**Diablo (Diablo IAP-binding mitochondrial protein) in Rattus norvegicus**

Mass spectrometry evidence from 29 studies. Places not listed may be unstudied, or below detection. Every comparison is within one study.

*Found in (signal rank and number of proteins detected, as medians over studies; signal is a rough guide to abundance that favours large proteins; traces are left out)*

- Sertoli cells  #14 of 4400 (1 study)
- spermatocytes  #14 of 4300 (1 study)
- spermatids  #16 of 4200 (1 study)
- heart primordium  #1500 of 7200 (1 study)
- primitive heart tube  #1500 of 7100 (1 study)
- PC12 cells  #1200 of 3600 (1 study)
- cerebral cortex  #1300 of 3900 (1 study)
- cerebellum molecular layer  #1800 of 5100 (1 study)
- heart  #1700 of 4400 (3 studies, 900 to 1700)
- nucleus accumbens  #1800 of 4600 (1 study)
- R28 cells  #1700 of 4200 (1 study)
- heart left ventricle  #1600 of 3300 (4 studies, 1100 to 1800)
- cardiomyocytes  #1800 of 4000 (3 studies, 1000 to 2500)
- cerebellar white matter  #2100 of 4900 (1 study)
- left ventricle  #2300 of 5400 (1 study)
- right ventricle  #2300 of 5300 (1 study)
- right atrium  #2600 of 5700 (1 study)
- cardiac fibroblasts  #1800 of 2800 (1 study)
- hippocampus  #2500 of 5200 (6 studies, 1500 to 3800)
- left atrium  #2700 of 5600 (1 study)
- neurointermediate lobe of pituitary  #3600 of 7800 (1 study)
- INS-1 cells  #3100 of 4600 (1 study)

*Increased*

- low-dose disulfiram vs control diet [liver of adult male Sprague-Dawley rats fed a standard diet]: 1.6× (n=8)
- high-dose disulfiram vs control diet [liver of adult male Sprague-Dawley rats fed a standard diet]: 1.5× (n=8)
- Torin1 vs untreated, wild type [rat RCS chondrosarcoma cells]: 1.9× (n=4)

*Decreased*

- thapsigargin 200 nM (24 h) vs untreated [rat INS-1E insulinoma cells]: 1.3× (n=2)

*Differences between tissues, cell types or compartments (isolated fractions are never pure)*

- membrane fraction vs total lysate [Rattus norvegicus INS-1E cells]: 3.9× higher (n=3)